Title: Xenopus laevis cobll1.L, Cordon-bleu protein-like 1 isoform X1 [A0A8J0TUI3]

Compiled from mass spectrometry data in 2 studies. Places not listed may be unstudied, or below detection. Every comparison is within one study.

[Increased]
• Xenopus laevis A6-MCI kidney epithelial cells (inducible Multicilin); dexamethasone (48 h) vs not induced: 2.2-fold (n=3)
• Xenopus laevis A6-MCI kidney epithelial cells (inducible Multicilin); dexamethasone (72 h) vs not induced: 2.2-fold (n=3)

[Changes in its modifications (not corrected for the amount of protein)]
• S870 phosphorylation (A0A8J0TUI3): progesterone-matured Xenopus laevis oocytes injected with HA-TRIM21 mRNA; Gwl depletion vs control antibody, at germinal vesicle breakdown: quantified only in control GVBD (n=5)
• S919 phosphorylation (A0A8J0TUI3): progesterone-matured Xenopus laevis oocytes injected with HA-TRIM21 mRNA; Gwl depletion vs control antibody, 4 h after germinal vesicle breakdown: 8.3-fold lower (n=5)